## flgH (Flagellar L-ring protein) in Pseudomonas aeruginosa

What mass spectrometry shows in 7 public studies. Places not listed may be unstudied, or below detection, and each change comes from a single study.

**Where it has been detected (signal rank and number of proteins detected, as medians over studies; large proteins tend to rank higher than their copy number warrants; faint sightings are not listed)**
• cultured cells (Pseudomonas aeruginosa with Pseudomonas phage phiKZ) — rank 1600 of 3300 (1 study)
• cultured cells (Pseudomonas aeruginosa with Pseudomonas phage WCHPA-P1) — rank 2000 of 3400 (1 study)
• cultured cells — rank 2000 of 3600 (4 studies, 1200 to 2600)

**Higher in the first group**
• nutrient-replete growth vs 48 h nitrogen starvation, in Pseudomonas aeruginosa UCBPP-PA14 cells in MOPS minimal medium: 1.9-fold (n=4)

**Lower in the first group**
• hydrogen peroxide (2 h) vs untreated 2 h control, in Pseudomonas aeruginosa clinical isolate LESB58 grown in cation-adjusted Mueller-Hinton broth: 2.4-fold (n=4)
• transition to carbon starvation (immediately after switch) vs 48 h nitrogen starvation, in Pseudomonas aeruginosa UCBPP-PA14 cells in MOPS minimal medium: 2.2-fold (n=4)
• 24 h carbon starvation (after nitrogen starvation) vs 48 h nitrogen starvation, in Pseudomonas aeruginosa UCBPP-PA14 cells in MOPS minimal medium: 5.1-fold (n=4)
• 10 µM D3 vs DMSO, in Pseudomonas aeruginosa PAO1 cells: 2.1-fold (n=4)